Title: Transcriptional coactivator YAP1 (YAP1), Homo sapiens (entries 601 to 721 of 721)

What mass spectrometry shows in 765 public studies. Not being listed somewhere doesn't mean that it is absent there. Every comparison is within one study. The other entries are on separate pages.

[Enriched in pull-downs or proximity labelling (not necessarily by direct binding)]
• streptavidin pull-downs of biotinylated proteins from human HEK293T cells | N-terminal BirA-PAX3-FOXO1 proximity labelling vs BirA alone | 4.3-fold (n=4)
• streptavidin pull-downs from human HEK293T (Flp-In T-REx 293) cells with tetracycline-induced expression of the biotin ligase BirA*, grown with biotin | PSMC2-BirA* pull-down vs BirA* alone | 5.5-fold (n=4)
• streptavidin pull-downs of biotinylated proteins from human HEK293T cells | APEX2-HspB2 with equimolar HspB3 vs APEX2-NLS control | 2.7-fold (n=2)
• streptavidin pull-downs of biotinylated proteins from human HEK293T cells expressing miniTurbo fusions | MAFG miniTurbo pull-down (DMSO) vs NLS-miniTurbo control | 10-fold (n=2)
• streptavidin pull-downs of biotinylated proteins from human HEK293T cells expressing miniTurbo fusions | ZNF746 miniTurbo pull-down (DMSO) vs NLS-miniTurbo control | quantified only in ZNF746 DMSO (n=3)
• anti-FLAG pull-downs from human umbilical vein endothelial cells (HUVECs) transduced with adenovirus | FLAG-YAP S127A pull-down vs GFP control pull-down | 240-fold (n=3)
• streptavidin BioID pull-downs from human LX-2 hepatic stellate cells | BirA-YAP pull-down vs BirA empty | 390-fold (n=3)
• streptavidin BioID pull-downs from human LX-2 hepatic stellate cells | BirA-TAZ pull-down vs BirA empty | 5.7-fold (n=3)
• anti-Flag BAR pull-downs from human MCF7-Tet-Off cells with inducible ERα-Flag | ERα-Flag BAR without doxycycline vs with doxycycline (ERα-Flag silenced) | 5.5-fold (n=3)
• streptavidin pull-downs of biotinylated proteins from human MRC-5/hTERT lung fibroblasts expressing TurboID fusions | IRF9-TurboID vs TurboID-GFP, both with IFN-α2 for 120 min | 3.9-fold (n=3)
• streptavidin pull-downs from human U2OS cells expressing myc-BirA* constructs | myc-BirA*-TLE1 proximity labelling vs myc-BirA* alone | 3.3-fold (n=2)
• streptavidin pull-downs from human U2OS cells expressing myc-BirA* constructs | myc-BirA*-TLE3 proximity labelling vs myc-BirA* alone | 6.8-fold (n=2)
• streptavidin pull-downs from human embryonic stem cell-derived ventricular cardiomyocytes | ZNF436-TurboID pull-down vs GFP control pull-down, both with biotin | 3.5-fold (n=2)

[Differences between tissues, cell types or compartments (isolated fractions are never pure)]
• Homo sapiens | primary adipocytes vs stromal vascular fraction | 4.1-fold higher (n=7)
• guanidine-HCl extracts of thoracic aortic aneurysm tissue from patients | anion exchange early peak vs protein extract | 4.8-fold higher (n=3)
• guanidine-HCl extracts of thoracic aortic aneurysm tissue from patients | anion exchange late peak vs early peak | 8.9-fold lower (n=3)
• Homo sapiens | fibroblasts vs iPSCs | 2-fold higher (n=3)
• Homo sapiens | foreskin fibroblasts vs HS980 embryonic stem cells | 1.4-fold higher (n=3)
• Homo sapiens foreskin fibroblasts | nuclear vs cytoplasmic fraction, mock-infected | 4.7-fold lower (n=3)
• Homo sapiens | immortalized HCMEC/D3 cells vs primary HBMVEC | 3-fold higher (n=3)
• Homo sapiens | HepG2 cells vs PH5CH hepatocytes | 1.6-fold lower (n=3)
• Homo sapiens | hiPS cells vs HEK293 cells, both carrying inducible KRAB-dCas9 | 4.2-fold higher (n=3)
• Homo sapiens | KURAMOCHI vs OVSAHO cells | 1.7-fold higher (n=6)
• Homo sapiens | KURAMOCHI vs NIHOVCAR3 cells | 3.6-fold higher (n=6)
• Homo sapiens | KURAMOCHI vs CAOV3 cells | 1.9-fold higher (n=6)
• human neural stem cells | nucleus vs whole cell input | 2.4-fold higher (n=4)
• human neural stem cells | nucleus vs cytosol | 3-fold higher (n=4)
• Homo sapiens | hSYN1::dTomato+ neurons vs SOX2::EGFP+ progenitors at day 40 | 3.2-fold lower (n=3)
• Homo sapiens | PC3 vs 22RV1 cells, both vehicle controls in full medium | 1.6-fold higher (n=2)
• Homo sapiens trophectoderm stem cells | extracellular vesicles vs whole cell lysate | 2.4-fold lower (n=6)
• Homo sapiens | whole adipose tissue vs stromal vascular fraction | 3.5-fold higher (n=7)

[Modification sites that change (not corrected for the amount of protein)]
• K280 acetylation (P46937): human HAP1 cells | MS-275 (3 µM, 24 h) vs untreated | 1.5-fold lower (n=3)
• K321 ubiquitination (GlyGly-Lys) (P46937): human A549-ACE2 cells | SARS-CoV-2 infection (24 h) vs mock | 2.1-fold lower (n=4)
• K97 acetylation (P46937): human HAP1 cells | HDAC3 knockout with catalytically inactive HDAC3 vs wild type | 1.6-fold higher (n=3)
• S105 phosphorylation (P46937): human cardiac myocytes (HCM) in culture | 10% serum (10 min) vs untreated | 2.7-fold lower (n=4)
• S105 phosphorylation (P46937): human DLD-1 cells | 10% serum (10 min) vs untreated | 2-fold lower (n=4)
• S105 phosphorylation (P46937): human PANC-1 pancreatic carcinoma cells | vvDD-IL2 vaccinia virus infection vs mock | 1.3-fold lower (n=4)
• S105 phosphorylation (P46937): human pluripotent stem cells differentiating into cerebral organoids | 8 days vs 0 min of differentiation | 2.1-fold higher (n=4)
• S109 phosphorylation (P46937): human MDA-MB-231 breast cancer cells | 500 nM HSND80 (4 h) vs DMSO | 2.3-fold higher (n=4)
• S109 phosphorylation (P46937): differentiated human SGBS adipocytes at day 12 vs human SGBS preadipocytes | differentiated adipocytes (solvent) vs preadipocytes | 1.7-fold lower (n=4)
• S109 phosphorylation (P46937): human pluripotent stem cells differentiating into cerebral organoids | 4 days vs 0 min of differentiation | 1.5-fold higher (n=4)
• S109 phosphorylation (P46937): human pluripotent stem cells differentiating into cerebral organoids | 8 days vs 0 min of differentiation | 1.7-fold higher (n=4)
• S127 phosphorylation (P46937): human foreskin fibroblast HFF-1 cells | monkeypox virus infection (24 h) vs mock | 2.2-fold higher (n=5)
• S127 phosphorylation (P46937): differentiated human SGBS adipocytes at day 12 | 2 µM rosiglitazone vs solvent control | 6.2-fold higher (n=4)
• S127 phosphorylation (P46937): differentiated human SGBS adipocytes at day 12 vs human SGBS preadipocytes | differentiated adipocytes (solvent) vs preadipocytes | 7.2-fold lower (n=4)
• S127 phosphorylation (P46937): human pluripotent stem cells differentiating into cerebral organoids | 8 days vs 0 min of differentiation | 1.5-fold higher (n=4)
• S128 and/or S149 phosphorylation (P46937): differentiated human SGBS adipocytes at day 12 vs human SGBS preadipocytes | differentiated adipocytes (solvent) vs preadipocytes | 5.4-fold lower (n=4)
• S138 phosphorylation (P46937): human HCT116 cells | Salmonella infection (30 min) vs uninfected | 3.7-fold higher (n=3)
• S138 phosphorylation (P46937): human HCT116 cells | Salmonella infection (2 h) vs uninfected | 1.6-fold higher (n=3)
• S138 phosphorylation (P46937): human HCT116 cells | Salmonella infection for 2 h vs 30 min | 2.1-fold lower (n=3)
• S138 phosphorylation (P46937): human foreskin fibroblast HFF-1 cells | monkeypox virus infection (24 h) vs mock | 2-fold higher (n=5)
• S138 phosphorylation (P46937): differentiated human SGBS adipocytes at day 12 | 2 µM rosiglitazone vs solvent control | 19-fold higher (n=4)
• S138 phosphorylation (P46937): differentiated human SGBS adipocytes at day 12 vs human SGBS preadipocytes | differentiated adipocytes (solvent) vs preadipocytes | 8.9-fold lower (n=4)
• S163 phosphorylation (P46937): differentiated human SGBS adipocytes at day 12 vs human SGBS preadipocytes | differentiated adipocytes (solvent) vs preadipocytes | 3.5-fold lower (n=4)
• S164 phosphorylation (P46937): human BT-474 cells | 10% serum (10 min) vs untreated | 3.9-fold lower (n=4)
• S164 phosphorylation (P46937): human cardiac myocytes (HCM) in culture | 10% serum (10 min) vs untreated | 2.6-fold lower (n=4)
• S164 phosphorylation (P46937): human DLD-1 cells | 10% serum (10 min) vs untreated | 28-fold lower (n=4)
• S164 phosphorylation (P46937): human HaCaT cells | 10% serum (10 min) vs untreated | 45-fold lower (n=4)
• S164 phosphorylation (P46937): human OVCAR-8 ovarian cancer cells | brigatinib (2.5 µM, 24 h) vs untreated | 1.5-fold lower (n=3)
• S164 phosphorylation (P46937): human retinal pigment epithelial cells | USP7 inhibitor (4 h) vs untreated | 1.4-fold lower (n=2)
• S164 phosphorylation (P46937): human retinal pigment epithelial cells | okadaic acid vs untreated | 1.5-fold lower (n=3)
• S164 phosphorylation (P46937): differentiated human SGBS adipocytes at day 12 vs human SGBS preadipocytes | differentiated adipocytes (solvent) vs preadipocytes | 2.3-fold lower (n=4)
• S164 phosphorylation (P46937): human pluripotent stem cells differentiating into cerebral organoids | 1 day vs 0 min of differentiation | 1.3-fold higher (n=4)
• S164 phosphorylation (P46937): human pluripotent stem cells differentiating into cerebral organoids | 4 days vs 0 min of differentiation | 2.3-fold higher (n=4)
• S164 phosphorylation (P46937): human pluripotent stem cells differentiating into cerebral organoids | 8 days vs 0 min of differentiation | 3.1-fold higher (n=4)
• S274 phosphorylation (P46937): human cardiac myocytes (HCM) in culture | 10% serum (10 min) vs untreated | 1.9-fold higher (n=4)
• S289 phosphorylation (P46937): human cardiac myocytes (HCM) in culture | 10% serum (10 min) vs untreated | 1.9-fold higher (n=4)
• S289 phosphorylation (P46937): human RPE-1 retinal pigment epithelial cells | DYRK1A(WT)-SFB overexpression vs parental | 1.5-fold lower (n=4)
• S289 phosphorylation (P46937): human RPE-1 retinal pigment epithelial cells | kinase-dead DYRK1A(K188R)-SFB vs wild-type DYRK1A-SFB overexpression | 1.6-fold higher (n=4)
• S289 phosphorylation (P46937): differentiated human SGBS adipocytes at day 12 | 2 µM rosiglitazone vs solvent control | 2-fold lower (n=4)
• S340 phosphorylation (P46937): human cardiac myocytes (HCM) in culture | 10% serum (10 min) vs untreated | 1.6-fold higher (n=4)
• S340 phosphorylation (P46937): human MIA PaCa-2 pancreatic cancer cells | MRTX1257 (24 h) vs DMSO | 1.5-fold lower (n=4)
• S340 phosphorylation (P46937): human RPE-1 retinal pigment epithelial cells | DYRK1A(WT)-SFB overexpression vs parental | 1.9-fold lower (n=4)
• S340 phosphorylation (P46937): human RPE-1 retinal pigment epithelial cells | kinase-dead DYRK1A(K188R)-SFB vs wild-type DYRK1A-SFB overexpression | 2.3-fold higher (n=4)
• S340 phosphorylation (P46937): human pluripotent stem cells differentiating into cerebral organoids | 4 days vs 0 min of differentiation | 1.3-fold lower (n=4)
• S340 phosphorylation (P46937): human pluripotent stem cells differentiating into cerebral organoids | 8 days vs 0 min of differentiation | 1.5-fold lower (n=4)
• S340 phosphorylation (P46937): human U251 glioblastoma cells | 10 µM ALGERNON (72 h) vs untreated | 1.9-fold higher (n=4)
• S367 phosphorylation (P46937): human A549-ACE2 cells | SARS-CoV-2 infection (24 h) vs mock | 1.7-fold higher (n=3)
• S367 phosphorylation (P46937): human BT-474 cells | 10% serum (10 min) vs untreated | 1.5-fold higher (n=4)
• S367 phosphorylation (P46937): human cardiac myocytes (HCM) in culture | 10% serum (10 min) vs untreated | 2.2-fold higher (n=4)
• S367 phosphorylation (P46937): human DLD-1 cells | 10% serum (10 min) vs untreated | 1.8-fold higher (n=4)
• S381 phosphorylation (P46937): differentiated human SGBS adipocytes at day 12 vs human SGBS preadipocytes | differentiated adipocytes (solvent) vs preadipocytes | quantified only in preadipocytes (n=4)
• S382 phosphorylation (P46937): human cardiac myocytes (HCM) in culture | 10% serum (10 min) vs untreated | 2.4-fold lower (n=4)
• S382 phosphorylation (P46937): human MIA PaCa-2 cells | 10% serum (10 min) vs untreated | 9.3-fold lower (n=4)
• S382 phosphorylation (P46937): human ML-1 cells | 10% serum (10 min) vs untreated | 1.7-fold lower (n=4)
• S388 phosphorylation (P46937): human cardiac myocytes (HCM) in culture | 10% serum (10 min) vs untreated | 8.8-fold lower (n=4)
• S388 phosphorylation (P46937): human RPE-1 retinal pigment epithelial cells | DYRK1A(WT)-SFB overexpression vs parental | 1.3-fold lower (n=4)
• S397 phosphorylation (P46937): human cardiac myocytes (HCM) in culture | 10% serum (10 min) vs untreated | 2.4-fold lower (n=4)
• S397 phosphorylation (P46937): human foreskin fibroblast HFF-1 cells | monkeypox virus infection (12 h) vs mock | 2.4-fold higher (n=5)
• S397 phosphorylation (P46937): human MIA PaCa-2 cells | 10% serum (10 min) vs untreated | 2-fold lower (n=4)
• S397 phosphorylation (P46937): human OVCAR5 ovarian cancer cells | cisplatin for 24 h vs untreated, V5 control cells | 2.4-fold higher (n=4)
• S400 phosphorylation (P46937): human RPE-1 retinal pigment epithelial cells | DYRK1A(WT)-SFB overexpression vs parental | 2.2-fold lower (n=4)
• S400 phosphorylation (P46937): human RPE-1 retinal pigment epithelial cells | kinase-dead DYRK1A(K188R)-SFB vs wild-type DYRK1A-SFB overexpression | 2.3-fold higher (n=4)
• S403 phosphorylation (P46937): human ML-1 cells | 10% serum (10 min) vs untreated | 12-fold higher (n=4)
• S403 phosphorylation (P46937): human RPE-1 retinal pigment epithelial cells | DYRK1A(WT)-SFB overexpression vs parental | 1.3-fold lower (n=4)
• S403 phosphorylation (P46937): human RPE-1 retinal pigment epithelial cells | kinase-dead DYRK1A(K188R)-SFB vs wild-type DYRK1A-SFB overexpression | 1.4-fold higher (n=4)
• S61 phosphorylation (P46937): human BT-474 cells | 10% serum (10 min) vs untreated | 1.7-fold lower (n=4)
• S61 phosphorylation (P46937): human HCT116 cells | Salmonella infection (30 min) vs uninfected | 1.6-fold lower (n=3)
• S61 phosphorylation (P46937): human HCT116 cells | Salmonella infection for 2 h vs 30 min | 1.7-fold higher (n=3)
• S61 phosphorylation (P46937): human foreskin fibroblast HFF-1 cells | monkeypox virus infection (24 h) vs mock | 2.1-fold higher (n=5)
• S61 phosphorylation (P46937): human OVCAR5 ovarian cancer cells | cisplatin for 24 h vs untreated, V5 control cells | 2-fold lower (n=4)
• S61 phosphorylation (P46937): human OVCAR5 ovarian cancer cells | cisplatin for 24 h vs untreated, V5-CT45 cells | 2.6-fold lower (n=4)
• S61 phosphorylation (P46937): human retinal pigment epithelial cells | USP7 inhibitor (2 h) vs untreated | 1.8-fold lower (n=3)
• S61 phosphorylation (P46937): human retinal pigment epithelial cells | USP7 inhibitor (4 h) vs untreated | 2.9-fold lower (n=2)
• S61 phosphorylation (P46937): human RPE-1 retinal pigment epithelial cells | DYRK1A(WT)-SFB overexpression vs parental | 1.4-fold lower (n=4)
• S61 phosphorylation (P46937): human RPE-1 retinal pigment epithelial cells | kinase-dead DYRK1A(K188R)-SFB vs wild-type DYRK1A-SFB overexpression | 1.4-fold higher (n=4)
• S61 phosphorylation (P46937): differentiated human SGBS adipocytes at day 12 | 2 µM rosiglitazone vs solvent control | 2.5-fold higher (n=4)
• S61 phosphorylation (P46937): differentiated human SGBS adipocytes at day 12 vs human SGBS preadipocytes | differentiated adipocytes (solvent) vs preadipocytes | 2.6-fold lower (n=4)
• T110 phosphorylation (P46937): human retinal pigment epithelial cells | USP7 inhibitor (4 h) vs untreated | 1.5-fold lower (n=2)
• T110 phosphorylation (P46937): differentiated human SGBS adipocytes at day 12 vs human SGBS preadipocytes | differentiated adipocytes (solvent) vs preadipocytes | 1.7-fold lower (n=4)
• T110 phosphorylation (P46937): human pluripotent stem cells differentiating into cerebral organoids | 4 days vs 0 min of differentiation | 1.4-fold higher (n=4)
• T110 phosphorylation (P46937): human pluripotent stem cells differentiating into cerebral organoids | 8 days vs 0 min of differentiation | 1.8-fold higher (n=4)
• T114 phosphorylation (P46937): differentiated human SGBS adipocytes at day 12 vs human SGBS preadipocytes | differentiated adipocytes (solvent) vs preadipocytes | 1.8-fold lower (n=4)
• T119 phosphorylation (P46937): differentiated human SGBS adipocytes at day 12 vs human SGBS preadipocytes | differentiated adipocytes (solvent) vs preadipocytes | 1.6-fold lower (n=4)
• T119 phosphorylation (P46937): human U251 glioblastoma cells | 10 µM L41 (72 h) vs untreated | 1.9-fold lower (n=4)
• T119 phosphorylation (P46937): orthotopic xenograft tumours of human HPAF-II pancreatic cancer cells in NSG mice | ETC-159 (56 h) vs vehicle | 1.6-fold lower (n=5)
• T141 phosphorylation (P46937): human HepG2 cells | 10% serum (10 min) vs untreated | 44-fold lower (n=4)
• T141 phosphorylation (P46937): human OVCAR5 ovarian cancer cells | cisplatin for 24 h vs untreated, V5-CT45 cells | quantified only in CT45 cisplatin 24h (n=4)
• T143 phosphorylation (P46937): human A549 cells | HBSS starvation (1 h) vs fed DMEM | 2-fold higher (n=6)
• T77 phosphorylation (P46937): human ML-1 cells | 10% serum (10 min) vs untreated | 8-fold higher (n=4)
• T83 phosphorylation (P46937): human HaCaT cells | 10% serum (10 min) vs untreated | 1.7-fold higher (n=4)